DNAAF10 (Dynein axonemal assembly factor 10) in Sus scrofa

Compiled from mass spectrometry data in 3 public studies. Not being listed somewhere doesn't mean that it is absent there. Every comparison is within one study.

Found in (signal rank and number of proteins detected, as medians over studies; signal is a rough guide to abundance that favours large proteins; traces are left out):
- pancreas; #3500 of 6000 (1 study)
- anterior pituitary cells; #4000 of 6400 (1 study)
- liver; #3900 of 5600 (1 study)